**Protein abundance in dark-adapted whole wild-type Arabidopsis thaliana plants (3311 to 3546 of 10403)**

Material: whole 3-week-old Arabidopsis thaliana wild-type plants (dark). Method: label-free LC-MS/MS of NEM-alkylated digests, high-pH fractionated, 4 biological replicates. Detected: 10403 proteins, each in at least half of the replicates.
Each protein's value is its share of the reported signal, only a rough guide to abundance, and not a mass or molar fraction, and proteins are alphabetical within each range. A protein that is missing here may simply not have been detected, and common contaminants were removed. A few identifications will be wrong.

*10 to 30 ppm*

| Gene name | Accession | Protein |
| --- | --- | --- |
| ABC1K3 | Q9MA15 | Protein ACTIVITY OF BC1 COMPLEX KINASE 3, chloroplastic |
| ACO1 | Q42560 | Aconitate hydratase 1 |
| ADNT1 | O04619 | Mitochondrial adenine nucleotide transporter ADNT1 |
| AER | Q39172 | NADPH-dependent oxidoreductase 2-alkenal reductase |
| AHP3 | Q9SAZ5 | Histidine-containing phosphotransfer protein 3 |
| AIPP3 | Q8RXT5 | ASI1-immunoprecipitated protein 3 |
| ALDH12A1 | Q8VZC3 | Delta-1-pyrroline-5-carboxylate dehydrogenase 12A1, mitochondrial |
| ALDH3H1 | Q70DU8 | Aldehyde dehydrogenase family 3 member H1 |
| AOX1A | Q39219 | Ubiquinol oxidase 1a, mitochondrial |
| APF2 | Q9LNJ3 | Aspartyl protease family protein 2 |
| ASD1 | A0A1I9LPN8 | non-reducing end alpha-L-arabinofuranosidase |
| At1g01350 | Q8GX84 | Zinc finger CCCH domain-containing protein 1 |
| At1g10310 | Q9SY73 | NADPH-dependent pterin aldehyde reductase |
| At1g15230 | Q9XI45 | At1g15230/F9L1_18 |
| At1g16790 | Q6NQG3 | At1g16790 |
| At1g48200 | Q6NPH1 | At1g48200 |
| At1g50020 | Q9LPM3 | F2J10.10 protein |
| At1g53070 | Q9LNN2 | Lectin-like protein At1g53070 |
| At1g56140 | C0LGH3 | Probable LRR receptor-like serine/threonine-protein kinase At1g56140 |
| At1g61100 | F4HRQ9 | Disease resistance protein (TIR class) |
| At1g66430 | Q9C524 | Probable fructokinase-6, chloroplastic |
| AT1G69030 | F4I0I6 | BSD domain-containing protein |
| At1g70340 | O64602 |  |
| At1g72270 | F4IBR2 | Nucleolar pre-ribosomal-associated protein |
| At1g72880 | Q84MD7 | At1g72880 |
| At1g77540 | Q9CAQ2 | Acetyltransferase At1g77540 |
| At2g02160 | Q9ZUM0 | Zinc finger CCCH domain-containing protein 17 |
| At2g03640 | F4IT98 | Nuclear transport factor 2 (NTF2) family protein with RNA binding (RRM-RBD-RNP motifs) domain-containing protein |
| At2g05790 | F4IHD3 | glucan endo-1,3-beta-D-glucosidase |
| At2g24330 | Q9ZQ34 | Uncharacterized protein At2g24330 |
| At2g27140 | Q9ZVC6 | At2g27140 |
| At2g27260 | Q9XIN3 | At2g27260/F12K2.16 |
| AT2G31410 | Q9SIC8 | Coiled-coil domain-containing protein 86 |
| At2g32910 | F4IUS3 | DCD (Development and Cell Death) domain protein |
| At2g34250 | O80774 | AT2G34250 protein |
| At2g37240 | Q9ZUU2 | Thioredoxin-like protein AAED1, chloroplastic |
| At2g38710 | Q9ZVJ2 | Uncharacterized protein At2g38710 |
| At2g40240 | Q9S733 | Pentatricopeptide repeat-containing protein At2g40240, mitochondrial |
| At2g41600 | A0A1P8AZU6 | Mitochondrial glycoprotein family protein |
| At2g47380 | O22912 | Probable cytochrome c oxidase subunit 5C-1 |
| At2g47970 | O82264 | NPL4-like protein 2 |
| At3g01160 | Q9MAC6 | Pre-rRNA-processing ESF1-like protein |
| At3g01800 | Q6NQM0 | Ribosome-recycling factor, chloroplastic |
| At3g03010 | Q9M8U2 | aminoacyl-tRNA hydrolase |
| AT3G04470 | Q9M840 | Ankyrin repeat family protein |
| At3g08780 | Q2V3X5 | AT3G08780 protein |
| At3g09470 | Q94AA1 | UNC93-like protein 3 |
| At3g11780 | F4J7G5 | MD-2-related lipid recognition domain-containing protein / ML domain-containing protein |
| AT3G13410 | Q93WB8 | 2-C-methyl-D-erythritol 4-phosphate cytidylyltransferase |
| At3g17770 | Q494P3 | At3g17770 |
| At3g18295 | Q9LS61 | At3g18295 |
| At3g19740 | F4JCC9 | P-loop containing nucleoside triphosphate hydrolases superfamily protein |
| At3g23900 | F4J5A7 | RNA recognition motif (RRM)-containing protein |
| AT3G28460 | Q9LSI8 | Methyltransferase |
| At3g46220 | Q9LX73 | E3 UFM1-protein ligase 1 homolog |
| At3g50370 | A0A1I9LPZ1 | BAT2_N domain-containing protein |
| At3g58140 | Q94K73 | Phenylalanine--tRNA ligase, chloroplastic/mitochondrial |
| At3g60510 | F4JBV0 | 3-hydroxyisobutyryl-CoA hydrolase |
| At3g61080 | Q9LEW8 | Protein-ribulosamine 3-kinase, chloroplastic |
| At4g01130 | Q9M153 | GDSL esterase/lipase At4g01130 |
| At4g12590 | Q9SU27 | ER membrane protein complex subunit 3 |
| At4g21110 | O49553 | AT4g21110/F7J7_50 |
| At4g22000 | O65448 | At4g22000 |
| At4g23540 | F4JNL5 | ARM repeat superfamily protein |
| At4g26870 | Q8H104 | Aspartate--tRNA ligase 1, cytoplasmic |
| At4g29700 | Q9SU81 | Alkaline-phosphatase-like family protein |
| At4g38890 | Q9T0J6 | tRNA-dihydrouridine(47) synthase [NAD(P)(+)]-like |
| At4g39470 | Q94A56 | AT4g39470/F23K16_100 |
| At5g07340 | Q38798 | Calnexin homolog 2 |
| At5g08420 | Q9FT93 | KRR1 small subunit processome component |
| At5g10020 | Q0WR59 | Probable inactive receptor kinase At5g10020 |
| AT5G12940 | Q9LXU5 | Leucine-rich repeat (LRR) family protein |
| At5g14450 | Q9LY84 | GDSL esterase/lipase At5g14450 |
| At5g15750 | Q683D4 | Alpha-L RNA-binding motif/Ribosomal protein S4 family protein |
| At5g20970 | F4K6X6 | HSP20-like chaperones superfamily protein |
| At5g22040 | Q9C584 | At5g22040 |
| At5g24810 | F4KIJ2 | ABC1 family protein |
| At5g38990 | Q9FID9 | Probable receptor-like protein kinase At5g38990 |
| At5g53140 | Q94AT1 | Probable protein phosphatase 2C 76 |
| At5g55050 | Q9FIA1 | GDSL esterase/lipase At5g55050 |
| At5g56730 | Q9FJT9 | Zinc protease PQQL-like |
| At5g58480 | Q9FGH4 | Glucan endo-1,3-beta-glucosidase 9 |
| ATJ15 | Q9ZSY2 | Chaperone protein dnaJ 15 |
| AUG2 | O48767 | AUGMIN subunit 2 |
| BGLU10 | Q93ZI4 | Beta-glucosidase 10 |
| BIG3 | Q9LPC5 | Brefeldin A-inhibited guanine nucleotide-exchange protein 3 |
| CA2 | A8MQY4 | Carbonic anhydrase |
| CAD7 | Q02971 | Cinnamyl alcohol dehydrogenase 7 |
| CAN2 | F4IH31 | Staphylococcal-like nuclease CAN2 |
| CATHB3 | Q94K85 | Cathepsin B-like protease 3 |
| CBF5 | Q9LD90 | H/ACA ribonucleoprotein complex subunit 4 |
| CCR1 | Q9S9N9 | Cinnamoyl-CoA reductase 1 |
| CFM3A | F4J2U9 | CRM-domain containing factor CFM3A, chloroplastic/mitochondrial |
| CGL160 | O82279 | Protein CONSERVED ONLY IN THE GREEN LINEAGE 160, chloroplastic |
| CID12 | F4JME0 | CTC-interacting domain 12 |
| CLH1 | O22527 | Chlorophyllase-1 |
| CNGC1 | O65717 | Cyclic nucleotide-gated ion channel 1 |
| CRR3 | A0A1P8B0Z4 | Chlororespiratory reduction 3 |
| CSY2 | Q9LXS6 | Citrate synthase 2, peroxisomal |
| CuAOgamma2 | Q9M2B9 | Amine oxidase [copper-containing] gamma 2 |
| CUL1 | Q94AH6 | Cullin-1 |
| CYP96A1 | O22189 | Cytochrome P450, family 96, subfamily A, polypeptide 1 |
| DCAF1 | Q9M086 | DDB1- and CUL4-associated factor homolog 1 |
| DL3505W | Q8LAM2 | At4g14930 |
| DL4895C | Q8LA96 | Putative RRM-containing protein |
| DSP3 | Q681Z2 | Inositol diphosphatase DSP3 |
| EBS1 | A0A1P8AVX3 | EMS-MUTAGENIZED BRI1 SUPPRESSOR 1 |
| EIF6-2 | Q9M060 | Eukaryotic translation initiation factor 6-2 |
| ELP1 | Q9FNA4 | Elongator complex protein 1 |
| EMB1027 | O23247 | Arginine--tRNA ligase, chloroplastic/mitochondrial |
| EMB2759 | F4K973 | Embryo defective 2759 |
| ENT7 | Q944P0 | Equilibrative nucleotide transporter 7 |
| ER-ANT1 | Q8LB08 | ADP,ATP carrier protein ER-ANT1 |
| ETFBETA | A0A1R7T3K7 | Electron transfer flavoprotein subunit beta |
| EX1 | Q93YW0 | Protein EXECUTER 1, chloroplastic |
| EXL2 | Q9FE06 | Protein EXORDIUM-like 2 |
| F19C24.19 | Q9C553 | At1g51580 |
| F20O9.160 | O49457 | DNAJ heat shock family protein |
| F26O13.220 | Q9SCZ1 | At3g51580 |
| F4F15.340 | Q9SUY2 | AT3g52230/F4F15_340 |
| F9K21.210 | Q9M1E4 | RNA binding (RRM/RBD/RNP motifs) family protein |
| FAH | Q8RW90 | Fumarylacetoacetase |
| FD1 | O04090 | Ferredoxin-1, chloroplastic |
| FREE1 | Q9ASS2 | Protein FREE1 |
| FRS12 | Q3E7I5 | Protein FAR1-RELATED SEQUENCE 12 |
| FTSH11 | Q9FGM0 | ATP-dependent zinc metalloprotease FTSH 11, chloroplastic/mitochondrial |
| GAUT13 | A0A2H1ZEG1 | Hexosyltransferase |
| GEM | Q8S8F8 | GLABRA2 expression modulator |
| GEP | Q8VZF3 | Probable glutamyl endopeptidase, chloroplastic |
| GPX7 | Q9SZ54 | Putative glutathione peroxidase 7, chloroplastic |
| GRIP | Q8S2T0 | Protein GRIP |
| GT-2 | Q39117 | Trihelix transcription factor GT-2 |
| GTE3 | Q9S7T1 | Transcription factor GTE3, chloroplastic |
| GTE4 | Q9LNC4 | Transcription factor GTE4 |
| GYRA | Q9CAF6 | DNA gyrase subunit A, chloroplastic/mitochondrial |
| HCC1 | Q8VYP0 | Protein SCO1 homolog 1, mitochondrial |
| HMGB7 | Q8LDF9 | High mobility group B protein 7 |
| HSK | Q8L7R2 | Homoserine kinase |
| IAA1 | P49677 | Auxin-responsive protein IAA1 |
| IAR4 | Q8H1Y0 | Pyruvate dehydrogenase E1 component subunit alpha-2, mitochondrial |
| IBR5 | Q84JU4 | Protein-tyrosine-phosphatase IBR5 |
| IMPDH | P47996 | Inosine-5'-monophosphate dehydrogenase 1 |
| IRX10L | Q940Q8 | Probable beta-1,4-xylosyltransferase IRX10L |
| ISPH | Q94B35 | 4-hydroxy-3-methylbut-2-enyl diphosphate reductase, chloroplastic |
| L2HGDH | Q9LES4 | L-2-hydroxyglutarate dehydrogenase, mitochondrial |
| LARP1A | F4K703 | LA RNA-binding protein |
| LARP1B | Q8RWR2 | La-related protein 1B |
| LHCB1.3 | P04778 | Chlorophyll a-b binding protein 1, chloroplastic |
| LRR1 | Q9FPJ5 | Leucine-rich repeat protein 1 |
| LSH6 | Q9LMK2 | Protein LIGHT-DEPENDENT SHORT HYPOCOTYLS 6 |
| LTP7 | Q9ZUK6 | Non-specific lipid-transfer protein 7 |
| LURP1 | A0A1P8AZY8 | LURP-one-like protein (DUF567) |
| LYM2 | O23006 | LysM domain-containing GPI-anchored protein 2 |
| MAP1D | Q9FV50 | Methionine aminopeptidase 1D, chloroplastic/mitochondrial |
| MBK5.16 | Q9FFP6 | Pyruvate kinase |
| MCD7.8 | Q9FM97 | Pyruvate kinase |
| MCU2 | Q8VYR0 | Calcium uniporter protein 2, mitochondrial |
| MEC18.18 | Q9LHL7 | Aha1 domain-containing protein |
| MNM1 | Q8L7T9 | Protein METABOLIC NETWORK MODULATOR 1 |
| MNS1 | Q9C512 | Mannosyl-oligosaccharide 1,2-alpha-mannosidase MNS1 |
| MQD19.5 | Q67YA7 | rRNA-processing protein EFG1 |
| MRL1 | Q0WLC6 | Pentatricopeptide repeat-containing protein MRL1, chloroplastic |
| MSF3.12 | Q9ZV45 | Small nuclear ribonucleoprotein E |
| MSF3.15 | A0A1P8AY88 | Signal recognition particle receptor subunit beta |
| MUB1 | Q9MAB9 | Membrane-anchored ubiquitin-fold protein 1 |
| MXC17.8 | Q93W02 | AT5g24690/MXC17_8 |
| MXK3.7 | Q0WN19 | At5g64850 |
| MYN8.5 | A0A1P8BD90 | LOW protein: zinc finger CCCH domain protein |
| MZN1.9 | F4KGA7 | Selenoprotein, Rdx type |
| NAGLU | Q9FNA3 | Alpha-N-acetylglucosaminidase |
| NCBP | Q9FK59 | Eukaryotic translation initiation factor NCBP |
| NCT | F4J819 | Nicastrin |
| NERD | A0A1P8B1D0 | GW repeat-and PHD finger-containing protein NERD |
| NIA2 | P11035 | Nitrate reductase [NADH] 2 |
| NRPB1 | P18616 | DNA-directed RNA polymerase II subunit RPB1 |
| OFUT1 | Q8W486 | O-fucosyltransferase 1 |
| OST1A | Q9SFX3 | Dolichyl-diphosphooligosaccharide--protein glycosyltransferase subunit 1A |
| PAE3 | O80731 | Pectin acetylesterase 3 |
| PAO3 | Q9LYT1 | Polyamine oxidase 3 |
| PDIL1-6 | Q66GQ3 | Protein disulfide isomerase-like 1-6 |
| PDS | Q07356 | 15-cis-phytoene desaturase, chloroplastic/chromoplastic |
| PEP | Q9SZH4 | RNA-binding KH domain-containing protein PEPPER |
| PEPR1 | Q9SSL9 | Leucine-rich repeat receptor-like protein kinase PEPR1 |
| Peroxidase | A0A1P8B4A9 | Peroxidase 47 |
| PES | Q9LYK7 | Pescadillo homolog |
| PH1 | Q9ST43 | Pleckstrin homology domain-containing protein 1 |
| PK3 | O04265 | non-specific serine/threonine protein kinase |
| PLC4 | Q944C1 | Phosphoinositide phospholipase C 4 |
| PLDALPHA1 | Q38882 | Phospholipase D alpha 1 |
| PME32 | Q9LXK7 | Probable pectinesterase/pectinesterase inhibitor 32 |
| PMP22 | Q9ZS51 | Peroxisomal membrane protein PMP22 |
| PNSB1 | Q9S9N6 | Photosynthetic NDH subunit of subcomplex B 1, chloroplastic |
| PRA1B4 | O80915 | PRA1 family protein B4 |
| PRA1F3 | Q9LIC6 | PRA1 family protein F3 |
| PRFB1 | Q9LVY0 | Peptide chain release factor PrfB1, chloroplastic |
| PRP40A | B6EUA9 | Pre-mRNA-processing protein 40A |
| PTC52 | Q8W496 | Protochlorophyllide-dependent translocon component 52, chloroplastic |
| PUB13 | Q9SNC6 | U-box domain-containing protein 13 |
| RAE1 | Q38942 | Protein RAE1 |
| RAF11 | F4HVH9 | PAS domain-containing protein tyrosine kinase family protein |
| RH53 | Q9LUW5 | DEAD-box ATP-dependent RNA helicase 53, mitochondrial |
| rpoC2 | P56764 | DNA-directed RNA polymerase subunit beta'' |
| RPP1A | Q8LCW9 | Large ribosomal subunit protein P1w |
| RPS7 | P92557 | Small ribosomal subunit protein uS7m |
| RPS9C | Q9FLF0 | Small ribosomal subunit protein uS4y |
| RS31 | P92964 | Serine/arginine-rich splicing factor RS31 |
| SBT1.3 | Q9FLI4 | Subtilisin-like protease SBT1.3 |
| SERK4 | Q9SKG5 | Somatic embryogenesis receptor kinase 4 |
| SKL2 | O82290 | Probable inactive shikimate kinase like 2, chloroplastic |
| SPT6 | A8MS85 | Transcription elongation factor SPT6 homolog |
| SQD1 | O48917 | UDP-sulfoquinovose synthase, chloroplastic |
| SRP-54C | P49967 | Signal recognition particle subunit SRP54 3 |
| Sulfiredoxin | A0A1P8AQM5 | sulfiredoxin |
| SVR3 | F4K410 | Putative elongation factor TypA-like SVR3, chloroplastic |
| T21F11.5 | Q9M8M9 | 30S ribosomal protein S15, chloroplastic |
| T22K18.16 | Q9SR67 | AT3g10020/T22K18_16 |
| TAP46 | Q8LDQ4 | PP2A regulatory subunit TAP46 |
| TIC22 | Q9SZB2 | Protein TIC 22, chloroplastic |
| TIC32 | A2RVM0 | Short-chain dehydrogenase TIC 32, chloroplastic |
| TIFY8 | Q84MB2 | Protein TIFY 8 |
| TMK2 | Q9FYK0 | Receptor-like kinase TMK2 |
| TOL6 | O80910 | TOM1-like protein 6 |
| TOM2A | Q9C5W7 | Tobamovirus multiplication protein 2A |
| TOM40-1 | Q9LHE5 | Mitochondrial import receptor subunit TOM40-1 |
| TPR13 | Q9LX19 | Tetratricopeptide repeat (TPR)-like superfamily protein |
| TSBtype2 | Q9FFW8 | Tryptophan synthase beta chain |
| TUBA2 | B9DGT7 | Tubulin alpha-2 chain |
| UBC1 | P25865 | Ubiquitin-conjugating enzyme E2 1 |
| UGT85A2 | Q9ZWJ3 | UDP-glycosyltransferase 85A2 |
| VPS32.1 | O82197 | Vacuolar protein sorting-associated protein 32 homolog 1 |
| VPS9A | Q9LT31 | Vacuolar protein sorting-associated protein 9A |
| VRN5 | A0A1I9LRN6 | Fibronectin type III domain-containing protein |
| WDS | Q9FND4 | WD repeat-containing protein WDS homolog |
| XTH27 | Q8LDS2 | Probable xyloglucan endotransglucosylase/hydrolase protein 27 |
| YUP8H12.6 | F4I8Q1 | Myosin heavy chain, embryonic smooth protein |
| YUP8H12R.14 | A0A1P8AWV1 | Nitrobindin heme-binding domain protein |